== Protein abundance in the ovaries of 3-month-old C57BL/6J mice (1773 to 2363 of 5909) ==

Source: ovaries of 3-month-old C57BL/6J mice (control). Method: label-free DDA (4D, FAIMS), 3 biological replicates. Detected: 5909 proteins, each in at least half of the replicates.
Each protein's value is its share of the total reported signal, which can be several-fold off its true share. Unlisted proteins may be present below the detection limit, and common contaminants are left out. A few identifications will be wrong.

1773. Itga2 [Q62469] [78 ppm]
1774. Cul3 [Q9JLV5] [77 ppm]
1775. Rmdn3 [Q3UJU9] [77 ppm]
1776. Ppp4r3a [Q6P2K6] [77 ppm]
1777. Crot [Q9DC50] [77 ppm]
1778. Ncoa2 [Q61026] [77 ppm]
1779. Stag2 [O35638] [77 ppm]
1780. Agpat3 [Q9D517] [77 ppm]
1781. Nhlrc2 [Q8BZW8] [77 ppm]
1782. Lgals3bp [Q07797] [77 ppm]
1783. Tm9sf3 [Q9ET30] [77 ppm]
1784. Nup214 [Q80U93] [77 ppm]
1785. Ap1m1 [P35585] [76 ppm]
1786. Ak1 [Q9R0Y5] [76 ppm]
1787. Tbcb [Q9D1E6] [76 ppm]
1788. Srsf10 [Q9R0U0] [76 ppm]
1789. Srsf9 [Q9D0B0] [76 ppm]
1790. Strn [O55106] [76 ppm]
1791. Cul7 [Q8VE73] [76 ppm]
1792. Pgam5 [Q8BX10] [76 ppm]
1793. Gng5 [Q80SZ7] [76 ppm]
1794. Ptgfrn [Q9WV91] [76 ppm]
1795. Cobll1 [Q3UMF0] [76 ppm]
1796. Eif4a2 [P10630] [75 ppm]
1797. Asrgl1 [Q8C0M9] [75 ppm]
1798. Tnks1bp1 [P58871] [75 ppm]
1799. Ppp4r2 [Q0VGB7] [75 ppm]
1800. Slc16a1 [P53986] [75 ppm]
1801. Klkb1 [P26262] [75 ppm]
1802. Heph [Q9Z0Z4] [75 ppm]
1803. Nqo2 [Q9JI75] [75 ppm]
1804. Aspn [Q99MQ4] [75 ppm]
1805. Vtn [P29788] [75 ppm]
1806. Kpna4 [O35343] [75 ppm]
1807. Bckdha [P50136] [75 ppm]
1808. Akt2 [Q60823] [75 ppm]
1809. Dync1li2 [Q6PDL0] [75 ppm]
1810. Coro7 [Q9D2V7] [75 ppm]
1811. Pdap1 [Q3UHX2] [75 ppm]
1812. Arid1b [E9Q4N7] [74 ppm]
1813. Exoc4 [O35382] [74 ppm]
1814. Sun1 [Q9D666] [74 ppm]
1815. Smpd2 [O70572] [74 ppm]
1816. Drg2 [Q9QXB9] [74 ppm]
1817. Galk2 [Q68FH4] [74 ppm]
1818. Eif3m [Q99JX4] [74 ppm]
1819. Qsox1 [Q8BND5] [74 ppm]
1820. Myo1d [Q5SYD0] [74 ppm]
1821. Thoc2 [B1AZI6] [74 ppm]
1822. Naxd [Q9CZ42] [74 ppm]
1823. Cul2 [Q9D4H8] [74 ppm]
1824. Cspg4 [Q8VHY0] [74 ppm]
1825. Nup54 [Q8BTS4] [73 ppm]
1826. Kctd12 [Q6WVG3] [73 ppm]
1827. Poglut3 [G5E897] [73 ppm]
1828. Tbca [P48428] [73 ppm]
1829. Ano6 [Q6P9J9] [73 ppm]
1830. Fetub [Q9QXC1] [73 ppm]
1831. Sh3gl1 [Q62419] [73 ppm]
1832. Tbcd [Q8BYA0] [73 ppm]
1833. Efhd2 [Q9D8Y0] [73 ppm]
1834. Mrps27 [Q8BK72] [73 ppm]
1835. Ghitm [Q91VC9] [72 ppm]
1836. Pfkm [P47857] [72 ppm]
1837. Atp6v0d1 [P51863] [72 ppm]
1838. Cstf1 [Q99LC2] [72 ppm]
1839. Nt5c3b [Q3UFY7] [72 ppm]
1840. Sorbs3 [Q9R1Z8] [72 ppm]
1841. Sqor [Q9R112] [72 ppm]
1842. Pigt [Q8BXQ2] [72 ppm]
1843. Armt1 [A6H630] [72 ppm]
1844. Eif4g3 [Q80XI3] [72 ppm]
1845. Aprt [P08030] [72 ppm]
1846. Ppp1r18 [Q8BQ30] [72 ppm]
1847. Gfpt1 [P47856] [72 ppm]
1848. H2-Ab1 [P14483] [72 ppm]
1849. Nenf [Q9CQ45] [72 ppm]
1850. Enah [Q03173] [72 ppm]
1851. Pigs [Q6PD26] [72 ppm]
1852. Dpt [Q9QZZ6] [72 ppm]
1853. P01644 (Ig kappa chain V-V region HP R16.7) [72 ppm]
1854. Serpina6 [Q06770] [72 ppm]
1855. Pdcd4 [Q61823] [72 ppm]
1856. Pfn2 [Q9JJV2] [71 ppm]
1857. Nxf1 [Q99JX7] [71 ppm]
1858. Obsl1 [D3YYU8] [71 ppm]
1859. Diaph2 [O70566] [71 ppm]
1860. Ndufb11 [O09111] [71 ppm]
1861. Rad50 [P70388] [71 ppm]
1862. Dnajc11 [Q5U458] [71 ppm]
1863. Timm21 [Q8CCM6] [71 ppm]
1864. Htatip2 [Q9Z2G9] [71 ppm]
1865. Rprd2 [Q6NXI6] [71 ppm]
1866. Eefsec [Q9JHW4] [70 ppm]
1867. Golga2 [Q921M4] [70 ppm]
1868. Htatsf1 [Q8BGC0] [70 ppm]
1869. Snrpe [P62305] [70 ppm]
1870. Rbm10 [Q99KG3] [70 ppm]
1871. Ppa2 [Q91VM9] [70 ppm]
1872. Dock1 [Q8BUR4] [70 ppm]
1873. Ndufa12 [Q7TMF3] [70 ppm]
1874. Rpl36a [P83882] [70 ppm]
1875. Prp4k [Q61136] [70 ppm]
1876. Abcf2 [Q99LE6] [70 ppm]
1877. Nap1l1 [P28656] [70 ppm]
1878. Akap8 [Q9DBR0] [70 ppm]
1879. Thy1 [P01831] [70 ppm]
1880. Mtco1 [P00397] [69 ppm]
1881. Wars1 [P32921] [69 ppm]
1882. Ctss [O70370] [69 ppm]
1883. Pakap [O54931] [69 ppm]
1884. Nolc1 [E9Q5C9] [69 ppm]
1885. Crocc2 [F6XLV1] [69 ppm]
1886. Abhd12 [Q99LR1] [69 ppm]
1887. Scfd1 [Q8BRF7] [69 ppm]
1888. Uqcrq [Q9CQ69] [69 ppm]
1889. Snx12 [O70493] [69 ppm]
1890. Atp6v1h [Q8BVE3] [69 ppm]
1891. Cryz [P47199] [69 ppm]
1892. Stub1 [Q9WUD1] [69 ppm]
1893. Herc4 [Q6PAV2] [69 ppm]
1894. Mydgf [Q9CPT4] [69 ppm]
1895. Itih1 [Q61702] [69 ppm]
1896. Epm2aip1 [Q8VEH5] [69 ppm]
1897. Sepsecs [Q6P6M7] [68 ppm]
1898. Pdcd5 [P56812] [68 ppm]
1899. Znf207 [Q9JMD0] [68 ppm]
1900. Hmgcl [P38060] [68 ppm]
1901. Hsd17b1 [P51656] [68 ppm]
1902. Zp1 [Q62005] [68 ppm]
1903. Ndufa5 [Q9CPP6] [68 ppm]
1904. Nmral1 [Q8K2T1] [68 ppm]
1905. Auh [Q9JLZ3] [68 ppm]
1906. Faf2 [Q3TDN2] [68 ppm]
1907. Scrib [Q80U72] [68 ppm]
1908. Fnbp1 [Q80TY0] [68 ppm]
1909. Papss2 [O88428] [68 ppm]
1910. Add3 [Q9QYB5] [68 ppm]
1911. Srsf4 [Q8VE97] [68 ppm]
1912. Ddx47 [Q9CWX9] [68 ppm]
1913. Ndufa11 [Q9D8B4] [68 ppm]
1914. Tomm34 [Q9CYG7] [67 ppm]
1915. Snx9 [Q91VH2] [67 ppm]
1916. Cox7c [P17665] [67 ppm]
1917. Khdrbs3 [Q9R226] [67 ppm]
1918. Itgb2 [P11835] [67 ppm]
1919. Sparc [P07214] [67 ppm]
1920. Hint2 [Q9D0S9] [67 ppm]
1921. Luc7l3 [Q5SUF2] [67 ppm]
1922. Col4a3 [Q9QZS0] [67 ppm]
1923. Sf3b5 [Q923D4] [67 ppm]
1924. Hsdl2 [Q2TPA8] [67 ppm]
1925. Tbc1d9b [Q5SVR0] [67 ppm]
1926. Fam98b [Q80VD1] [67 ppm]
1927. Fhl2 [O70433] [67 ppm]
1928. Pelp1 [Q9DBD5] [67 ppm]
1929. Fbln1 [Q08879] [67 ppm]
1930. Agap1 [Q8BXK8] [67 ppm]
1931. Cast [P51125] [66 ppm]
1932. Iah1 [Q9DB29] [66 ppm]
1933. Naa10 [Q9QY36] [66 ppm]
1934. Nup160 [Q9Z0W3] [66 ppm]
1935. Pex11b [Q9Z210] [66 ppm]
1936. Nucb2 [P81117] [66 ppm]
1937. Smndc1 [Q8BGT7] [66 ppm]
1938. Abracl [Q4KML4] [66 ppm]
1939. Scrn2 [Q8VCA8] [66 ppm]
1940. Dad1 [P61804] [66 ppm]
1941. Ccz1 [Q8C1Y8] [66 ppm]
1942. Cstf3 [Q99LI7] [66 ppm]
1943. Abca1 [P41233] [66 ppm]
1944. Sf3b6 [P59708] [66 ppm]
1945. Tes [P47226] [66 ppm]
1946. Uchl5 [Q9WUP7] [66 ppm]
1947. Thoc3 [Q8VE80] [66 ppm]
1948. Grb2 [Q60631] [66 ppm]
1949. Arfip1 [G5E8V9] [65 ppm]
1950. Git1 [Q68FF6] [65 ppm]
1951. Hdgfl3 [Q9JMG7] [65 ppm]
1952. Fads1 [Q920L1] [65 ppm]
1953. Serping1 [P97290] [65 ppm]
1954. Pgm3 [Q9CYR6] [65 ppm]
1955. Dbnl [Q62418] [65 ppm]
1956. Tle6 [Q9WVB3] [65 ppm]
1957. Ctps2 [P70303] [65 ppm]
1958. Sel1l [Q9Z2G6] [65 ppm]
1959. Cdk11b [P24788] [65 ppm]
1960. Coq9 [Q8K1Z0] [65 ppm]
1961. Cltb [Q6IRU5] [65 ppm]
1962. Rnps1 [Q99M28] [65 ppm]
1963. Agrn [A2ASQ1] [65 ppm]
1964. Nfkb1 [P25799] [65 ppm]
1965. Lars2 [Q8VDC0] [65 ppm]
1966. Prmt5 [Q8CIG8] [65 ppm]
1967. Uhrf1 [Q8VDF2] [65 ppm]
1968. Ddx41 [Q91VN6] [65 ppm]
1969. Fcgrt [Q61559] [65 ppm]
1970. Bag1 [Q60739] [65 ppm]
1971. Hmbs [P22907] [64 ppm]
1972. G3bp2 [P97379] [64 ppm]
1973. Atpaf1 [Q811I0] [64 ppm]
1974. Hook3 [Q8BUK6] [64 ppm]
1975. Elmo1 [Q8BPU7] [64 ppm]
1976. Sympk [Q80X82] [64 ppm]
1977. Psme3 [P61290] [64 ppm]
1978. Mecr [Q9DCS3] [64 ppm]
1979. Hp [Q61646] [64 ppm]
1980. Aip [O08915] [64 ppm]
1981. Plxna1 [P70206] [64 ppm]
1982. Dcakd [Q8BHC4] [64 ppm]
1983. Ppil1 [Q9D0W5] [64 ppm]
1984. Lrba [Q9ESE1] [64 ppm]
1985. Sec11a [Q9R0P6] [64 ppm]
1986. Cfi [Q61129] [64 ppm]
1987. Ndufa2 [Q9CQ75] [64 ppm]
1988. Ighg1 [P01869] [63 ppm]
1989. Cyb5r1 [Q9DB73] [63 ppm]
1990. Gsk3b [Q9WV60] [63 ppm]
1991. Rab3gap1 [Q80UJ7] [63 ppm]
1992. Yes1 [Q04736] [63 ppm]
1993. Acbd3 [Q8BMP6] [63 ppm]
1994. Elac2 [Q80Y81] [63 ppm]
1995. Ctsc [P97821] [63 ppm]
1996. Abi1 [Q8CBW3] [63 ppm]
1997. Smarce1 [O54941] [63 ppm]
1998. Rab35 [Q6PHN9] [63 ppm]
1999. Rnmt [Q9D0L8] [63 ppm]
2000. Epb41l1 [Q9Z2H5] [63 ppm]
2001. Man2a1 [P27046] [63 ppm]
2002. Acp6 [Q8BP40] [63 ppm]
2003. Cox6b1 [P56391] [63 ppm]
2004. Ndufs5 [Q99LY9] [62 ppm]
2005. Smad3 [Q8BUN5] [62 ppm]
2006. Cd68 [P31996] [62 ppm]
2007. Ctsf [Q9R013] [62 ppm]
2008. Mtatp8 [P03930] [62 ppm]
2009. Pds5a [Q6A026] [62 ppm]
2010. Pea15 [Q62048] [62 ppm]
2011. Seh1l [Q8R2U0] [62 ppm]
2012. Col14a1 [Q80X19] [62 ppm]
2013. Bola2 [Q8BGS2] [62 ppm]
2014. Ncoa5 [Q91W39] [62 ppm]
2015. Nudt16l1 [Q8VHN8] [62 ppm]
2016. Hdac1 [O09106] [62 ppm]
2017. Thumpd1 [Q99J36] [62 ppm]
2018. Fam3c [Q91VU0] [62 ppm]
2019. Sec63 [Q8VHE0] [62 ppm]
2020. Osgep [Q8BWU5] [62 ppm]
2021. Septin8 [Q8CHH9] [61 ppm]
2022. Apoo [Q9DCZ4] [61 ppm]
2023. Rrp12 [Q6P5B0] [61 ppm]
2024. Znf512 [Q69Z99] [61 ppm]
2025. Nln [Q91YP2] [61 ppm]
2026. Rbm4 [Q8C7Q4] [61 ppm]
2027. Arhgef7 [Q9ES28] [61 ppm]
2028. Arih1 [Q9Z1K5] [61 ppm]
2029. Wbp2 [P97765] [61 ppm]
2030. Man2b1 [O09159] [61 ppm]
2031. Ltf [P08071] [61 ppm]
2032. Mrc2 [Q64449] [61 ppm]
2033. Ubtf [P25976] [61 ppm]
2034. Pdcd10 [Q8VE70] [61 ppm]
2035. Nup62 [Q63850] [61 ppm]
2036. Gstz1 [Q9WVL0] [61 ppm]
2037. Ehd3 [Q9QXY6] [61 ppm]
2038. Akap12 [Q9WTQ5] [61 ppm]
2039. Snrpb2 [Q9CQI7] [61 ppm]
2040. Ndufa3 [Q9CQ91] [61 ppm]
2041. Mcpt4 [P21812] [61 ppm]
2042. Msra [Q9D6Y7] [61 ppm]
2043. Zc3hav1 [Q3UPF5] [61 ppm]
2044. Foxl2 [O88470] [61 ppm]
2045. Eps15 [P42567] [61 ppm]
2046. Arhgdib [Q61599] [61 ppm]
2047. Gpld1 [O70362] [61 ppm]
2048. Nudt5 [Q9JKX6] [60 ppm]
2049. Arid1a [A2BH40] [60 ppm]
2050. Nudcd1 [Q6PIP5] [60 ppm]
2051. Itga6 [Q61739] [60 ppm]
2052. Ppic [P30412] [60 ppm]
2053. Echdc3 [Q9D7J9] [60 ppm]
2054. Xrcc6 [P23475] [60 ppm]
2055. Plin1 [Q8CGN5] [60 ppm]
2056. F13a1 [Q8BH61] [60 ppm]
2057. Btf3 [Q64152] [60 ppm]
2058. Nipsnap1 [O55125] [60 ppm]
2059. Smtn [Q921U8] [60 ppm]
2060. Nmt1 [O70310] [60 ppm]
2061. Pfdn2 [O70591] [59 ppm]
2062. Pals2 [Q9JLB0] [59 ppm]
2063. Skic8 [Q9ERF3] [59 ppm]
2064. Napepld [Q8BH82] [59 ppm]
2065. Lsm3 [P62311] [59 ppm]
2066. Ifi204 [P0DOV2] [59 ppm]
2067. Czib [Q8BHG2] [59 ppm]
2068. Farp1 [F8VPU2] [59 ppm]
2069. Aldh3b1 [Q80VQ0] [59 ppm]
2070. Pip4p2 [Q9CZX7] [59 ppm]
2071. Rdh11 [Q9QYF1] [59 ppm]
2072. Bnip1 [Q6QD59] [59 ppm]
2073. Q8WUR0 (Protein C19orf12 homolog) [59 ppm]
2074. Wdr37 [Q8CBE3] [59 ppm]
2075. Ppm1f [Q8CGA0] [59 ppm]
2076. Manba [Q8K2I4] [59 ppm]
2077. Dab2 [P98078] [59 ppm]
2078. Irf2bp2 [E9Q1P8] [59 ppm]
2079. Map1s [Q8C052] [59 ppm]
2080. Slk [O54988] [59 ppm]
2081. Gns [Q8BFR4] [59 ppm]
2082. Cdkn1b [P46414] [59 ppm]
2083. Tm9sf4 [Q8BH24] [59 ppm]
2084. Ap3m1 [Q9JKC8] [59 ppm]
2085. Pnpt1 [Q8K1R3] [59 ppm]
2086. Mta1 [Q8K4B0] [59 ppm]
2087. Dhrs7b [Q99J47] [59 ppm]
2088. Slirp [Q9D8T7] [59 ppm]
2089. Ovgp1 [Q62010] [59 ppm]
2090. Nme3 [Q9WV85] [59 ppm]
2091. Lhcgr [P30730] [58 ppm]
2092. Nif3l1 [Q9EQ80] [58 ppm]
2093. Bag3 [Q9JLV1] [58 ppm]
2094. Hgs [Q99LI8] [58 ppm]
2095. Ankrd17 [Q99NH0] [58 ppm]
2096. Trappc3 [O55013] [58 ppm]
2097. Csnk2a2 [O54833] [58 ppm]
2098. Ndufb4 [Q9CQC7] [58 ppm]
2099. Srp9 [P49962] [58 ppm]
2100. Wdr82 [Q8BFQ4] [58 ppm]
2101. Tjp2 [Q9Z0U1] [58 ppm]
2102. Ostf1 [Q62422] [58 ppm]
2103. Swap70 [Q6A028] [58 ppm]
2104. Cfl2 [P45591] [58 ppm]
2105. Acp2 [P24638] [58 ppm]
2106. Camk2g [Q923T9] [58 ppm]
2107. Ndufab1 [Q9CR21] [58 ppm]
2108. Prkar2a [P12367] [58 ppm]
2109. Fis1 [Q9CQ92] [58 ppm]
2110. Timm13 [P62075] [58 ppm]
2111. Emc8 [O70378] [58 ppm]
2112. Baz1b [Q9Z277] [57 ppm]
2113. Ubap2l [Q80X50] [57 ppm]
2114. Hsd11b2 [P51661] [57 ppm]
2115. Snapin [Q9Z266] [57 ppm]
2116. Ppp6r3 [Q922D4] [57 ppm]
2117. Cnpy4 [Q8BQ47] [57 ppm]
2118. Ube2g1 [P62254] [57 ppm]
2119. Uba3 [Q8C878] [57 ppm]
2120. Itih5 [Q8BJD1] [57 ppm]
2121. Akr1e2 [Q9DCT1] [57 ppm]
2122. Pla2g4a [P47713] [57 ppm]
2123. Dsp [E9Q557] [57 ppm]
2124. Bcam [Q9R069] [57 ppm]
2125. Rbm12 [Q8R4X3] [57 ppm]
2126. Ints3 [Q7TPD0] [57 ppm]
2127. Apip [Q9WVQ5] [57 ppm]
2128. Casp3 [P70677] [57 ppm]
2129. Gmpr [Q9DCZ1] [57 ppm]
2130. Romo1 [P60603] [57 ppm]
2131. Dnajc9 [Q91WN1] [57 ppm]
2132. Spag9 [Q58A65] [57 ppm]
2133. Agps [Q8C0I1] [57 ppm]
2134. Actr1a [P61164] [57 ppm]
2135. Echdc1 [Q9D9V3] [57 ppm]
2136. Faf1 [P54731] [56 ppm]
2137. Ampd2 [Q9DBT5] [56 ppm]
2138. Arhgef1 [Q61210] [56 ppm]
2139. Pml [Q60953] [56 ppm]
2140. Anp32e [P97822] [56 ppm]
2141. Klc1 [O88447] [56 ppm]
2142. Triobp [Q99KW3] [56 ppm]
2143. Ccdc22 [Q9JIG7] [56 ppm]
2144. Hspa12a [Q8K0U4] [56 ppm]
2145. Metap1 [Q8BP48] [56 ppm]
2146. Myo18a [Q9JMH9] [56 ppm]
2147. Txn2 [P97493] [56 ppm]
2148. Mtx1 [P47802] [56 ppm]
2149. Cpsf3 [Q9QXK7] [56 ppm]
2150. Gda [Q9R111] [56 ppm]
2151. Brd4 [Q9ESU6] [56 ppm]
2152. Plbd2 [Q3TCN2] [56 ppm]
2153. Usp39 [Q3TIX9] [56 ppm]
2154. Nub1 [P54729] [56 ppm]
2155. Gpd1l [Q3ULJ0] [56 ppm]
2156. Poldip3 [Q8BG81] [56 ppm]
2157. Ca1 [P13634] [56 ppm]
2158. Atxn2l [Q7TQH0] [56 ppm]
2159. Thoc5 [Q8BKT7] [56 ppm]
2160. Ctnnbl1 [Q9CWL8] [56 ppm]
2161. Entpd1 [P55772] [56 ppm]
2162. Ints10 [Q8K2A7] [56 ppm]
2163. Sra1 [Q80VJ2] [56 ppm]
2164. Adrm1 [Q9JKV1] [56 ppm]
2165. Anapc1 [P53995] [56 ppm]
2166. Ufm1 [P61961] [55 ppm]
2167. Tprg1l [Q9DBS2] [55 ppm]
2168. Ppp1r9b [Q6R891] [55 ppm]
2169. Marcks [P26645] [55 ppm]
2170. Ncam1 [P13595] [55 ppm]
2171. Tspo [P50637] [55 ppm]
2172. Dcaf8 [Q8N7N5] [55 ppm]
2173. Snap23 [O09044] [55 ppm]
2174. Tiprl [Q8BH58] [55 ppm]
2175. Elp3 [Q9CZX0] [55 ppm]
2176. Tbl1x [Q9QXE7] [55 ppm]
2177. Elp2 [Q91WG4] [55 ppm]
2178. Aimp2 [Q8R010] [55 ppm]
2179. Pdlim3 [O70209] [55 ppm]
2180. Tinagl1 [Q99JR5] [55 ppm]
2181. Sec24a [Q3U2P1] [55 ppm]
2182. Dock9 [Q8BIK4] [55 ppm]
2183. Tmbim6 [Q9D2C7] [55 ppm]
2184. Ubxn7 [Q6P5G6] [55 ppm]
2185. Pecr [Q99MZ7] [55 ppm]
2186. Ppp1r8 [Q8R3G1] [55 ppm]
2187. Wdr5 [P61965] [55 ppm]
2188. Pih1d1 [Q9CQJ2] [55 ppm]
2189. Abcb7 [Q61102] [55 ppm]
2190. Spcs3 [Q6ZWQ7] [55 ppm]
2191. Ascc2 [Q91WR3] [55 ppm]
2192. Aarsd1 [Q3THG9] [55 ppm]
2193. Vbp1 [P61759] [54 ppm]
2194. Celf1 [P28659] [54 ppm]
2195. Slc27a1 [Q60714] [54 ppm]
2196. Akap9 [Q70FJ1] [54 ppm]
2197. Stk24 [Q99KH8] [54 ppm]
2198. Rps29 [P62274] [54 ppm]
2199. Txnrd2 [Q9JLT4] [54 ppm]
2200. Mlf2 [Q99KX1] [54 ppm]
2201. Gar1 [Q9CY66] [54 ppm]
2202. Coasy [Q9DBL7] [54 ppm]
2203. Lipa [Q9Z0M5] [54 ppm]
2204. Pex6 [Q99LC9] [54 ppm]
2205. Rbm15 [Q0VBL3] [54 ppm]
2206. Fnbp4 [Q6ZQ03] [54 ppm]
2207. Csk [P41241] [54 ppm]
2208. Prune1 [Q8BIW1] [54 ppm]
2209. Pin1 [Q9QUR7] [54 ppm]
2210. Acap2 [Q6ZQK5] [53 ppm]
2211. Ubl4a [P21126] [53 ppm]
2212. Pon1 [P52430] [53 ppm]
2213. Ppl [Q9R269] [53 ppm]
2214. Ist1 [Q9CX00] [53 ppm]
2215. Stk10 [O55098] [53 ppm]
2216. Ncor2 [Q9WU42] [53 ppm]
2217. Rabep2 [Q91WG2] [53 ppm]
2218. Naaa [Q9D7V9] [53 ppm]
2219. Far1 [Q922J9] [53 ppm]
2220. Cdc73 [Q8JZM7] [53 ppm]
2221. Preb [Q9WUQ2] [53 ppm]
2222. Rab3gap2 [Q8BMG7] [53 ppm]
2223. Smarcb1 [Q9Z0H3] [53 ppm]
2224. Vps35l [Q8BWQ6] [53 ppm]
2225. Thyn1 [Q91YJ3] [53 ppm]
2226. Gyg1 [Q9R062] [52 ppm]
2227. Pycr2 [Q922Q4] [52 ppm]
2228. Ap2s1 [P62743] [52 ppm]
2229. Clptm1 [Q8VBZ3] [52 ppm]
2230. Nt5c3a [Q9D020] [52 ppm]
2231. Afg1l [Q3V384] [52 ppm]
2232. Dis3l2 [Q8CI75] [52 ppm]
2233. Ufl1 [Q8CCJ3] [52 ppm]
2234. Exosc10 [P56960] [52 ppm]
2235. Ascc1 [Q9D8Z1] [52 ppm]
2236. Acyp1 [P56376] [52 ppm]
2237. Nvl [Q9DBY8] [52 ppm]
2238. Ddi2 [A2ADY9] [52 ppm]
2239. Tubg1 [P83887] [52 ppm]
2240. Bola1 [Q9D8S9] [52 ppm]
2241. Map1lc3b [Q9CQV6] [52 ppm]
2242. Prkaa1 [Q5EG47] [52 ppm]
2243. Prpsap2 [Q8R574] [52 ppm]
2244. Ddx27 [Q921N6] [51 ppm]
2245. Sdsl [Q8R238] [51 ppm]
2246. Wdr18 [Q4VBE8] [51 ppm]
2247. Ndufb10 [Q9DCS9] [51 ppm]
2248. Rtf1 [A2AQ19] [51 ppm]
2249. Rpl29 [P47915] [51 ppm]
2250. Lmf2 [Q8C3X8] [51 ppm]
2251. Ythdf3 [Q8BYK6] [51 ppm]
2252. Ubqln1 [Q8R317] [51 ppm]
2253. Spin1 [Q61142] [51 ppm]
2254. Ppm1b [P36993] [51 ppm]
2255. Fermt3 [Q8K1B8] [51 ppm]
2256. Fkbp8 [O35465] [51 ppm]
2257. Mrps10 [Q80ZK0] [51 ppm]
2258. Fhod1 [Q6P9Q4] [51 ppm]
2259. Timm50 [Q9D880] [51 ppm]
2260. Rad23a [P54726] [51 ppm]
2261. Ccdc86 [Q9JJ89] [51 ppm]
2262. Psmd9 [Q9CR00] [51 ppm]
2263. Smarcc1 [P97496] [51 ppm]
2264. Mrps22 [Q9CXW2] [51 ppm]
2265. Sumo1 [P63166] [51 ppm]
2266. Anapc5 [Q8BTZ4] [51 ppm]
2267. Acox1 [Q9R0H0] [51 ppm]
2268. Dhdh [Q9DBB8] [51 ppm]
2269. Frmd8 [Q3UFK8] [51 ppm]
2270. Trim25 [Q61510] [51 ppm]
2271. Usp19 [Q3UJD6] [50 ppm]
2272. Mpst [Q99J99] [50 ppm]
2273. Thoc7 [Q7TMY4] [50 ppm]
2274. Clcc1 [Q99LI2] [50 ppm]
2275. Cyp20a1 [Q8BKE6] [50 ppm]
2276. Gatad2b [Q8VHR5] [50 ppm]
2277. Ldhd [Q7TNG8] [50 ppm]
2278. Trmt112 [Q9DCG9] [50 ppm]
2279. Spats2 [Q8K1N4] [50 ppm]
2280. Mapre3 [Q6PER3] [50 ppm]
2281. Nisch [Q80TM9] [50 ppm]
2282. Ylpm1 [Q9R0I7] [50 ppm]
2283. Arhgef12 [Q8R4H2] [50 ppm]
2284. Pes1 [Q9EQ61] [50 ppm]
2285. Serpinf1 [P97298] [50 ppm]
2286. Slc25a30 [Q9CR58] [50 ppm]
2287. Myo1e [E9Q634] [50 ppm]
2288. Macrod1 [Q922B1] [50 ppm]
2289. Tmem109 [Q3UBX0] [50 ppm]
2290. Rabep1 [O35551] [50 ppm]
2291. Naa50 [Q6PGB6] [50 ppm]
2292. Gnai3 [Q9DC51] [50 ppm]
2293. Nr2f2 [P43135] [49 ppm]
2294. Dnaja3 [Q99M87] [49 ppm]
2295. Kyat3 [Q71RI9] [49 ppm]
2296. Nemf [Q8CCP0] [49 ppm]
2297. Lin7c [O88952] [49 ppm]
2298. Tomm20 [Q9DCC8] [49 ppm]
2299. Paip1 [Q8VE62] [49 ppm]
2300. Magt1 [Q9CQY5] [49 ppm]
2301. Hspbp1 [Q99P31] [49 ppm]
2302. Nptn [P97300] [49 ppm]
2303. Eml3 [Q8VC03] [49 ppm]
2304. Usp4 [P35123] [49 ppm]
2305. Wdr43 [Q6ZQL4] [49 ppm]
2306. Bcas2 [Q9D287] [49 ppm]
2307. Lipe [P54310] [49 ppm]
2308. Dynlrb1 [P62627] [49 ppm]
2309. Rrm1 [P07742] [49 ppm]
2310. Trrap [Q80YV3] [49 ppm]
2311. Champ1 [Q8K327] [49 ppm]
2312. Mad1l1 [Q9WTX8] [49 ppm]
2313. Appl2 [Q8K3G9] [49 ppm]
2314. Clasp1 [Q80TV8] [49 ppm]
2315. Sin3a [Q60520] [49 ppm]
2316. Fech [P22315] [49 ppm]
2317. Pak1ip1 [Q9DCE5] [49 ppm]
2318. Bccip [Q9CWI3] [48 ppm]
2319. Map2k1 [P31938] [48 ppm]
2320. Strn3 [Q9ERG2] [48 ppm]
2321. Lima1 [Q9ERG0] [48 ppm]
2322. Nfu1 [Q9QZ23] [48 ppm]
2323. Sumf2 [Q8BPG6] [48 ppm]
2324. App [P12023] [48 ppm]
2325. Sec16a [E9QAT4] [48 ppm]
2326. Sorcs2 [Q9EPR5] [48 ppm]
2327. Ppp5c [Q60676] [48 ppm]
2328. Synpo [Q8CC35] [48 ppm]
2329. Tmed5 [Q9CXE7] [48 ppm]
2330. Rbsn [Q80Y56] [48 ppm]
2331. Nipbl [Q6KCD5] [48 ppm]
2332. Pten [O08586] [48 ppm]
2333. Pon3 [Q62087] [48 ppm]
2334. Tmem201 [A2A8U2] [48 ppm]
2335. Txlna [Q6PAM1] [48 ppm]
2336. Phip [Q8VDD9] [48 ppm]
2337. Gak [Q99KY4] [48 ppm]
2338. Gtf3c1 [Q8K284] [48 ppm]
2339. Lgals9 [O08573] [48 ppm]
2340. Jak1 [P52332] [47 ppm]
2341. Mcts1 [Q9DB27] [47 ppm]
2342. Plekho2 [Q8K124] [47 ppm]
2343. Ndufs7 [Q9DC70] [47 ppm]
2344. Pld3 [O35405] [47 ppm]
2345. Gnao1 [P18872] [47 ppm]
2346. Gng12 [Q9DAS9] [47 ppm]
2347. Arxes2 [C0HK80] [47 ppm]
2348. Rraga [Q80X95] [47 ppm]
2349. Ablim1 [Q8K4G5] [47 ppm]
2350. Rpa3 [Q9CQ71] [47 ppm]
2351. Nherf1 [P70441] [47 ppm]
2352. Mfap2 [P55002] [47 ppm]
2353. Sdhd [Q9CXV1] [47 ppm]
2354. Smarcd2 [Q99JR8] [47 ppm]
2355. Parn [Q8VDG3] [47 ppm]
2356. Iqgap2 [Q3UQ44] [47 ppm]
2357. Ufc1 [Q9CR09] [47 ppm]
2358. Lmod1 [Q8BVA4] [47 ppm]
2359. Plod3 [Q9R0E1] [47 ppm]
2360. Ass1 [P16460] [47 ppm]
2361. Arfgef1 [G3X9K3] [47 ppm]
2362. Hsd17b8 [P50171] [47 ppm]
2363. Igfbp7 [Q61581] [47 ppm]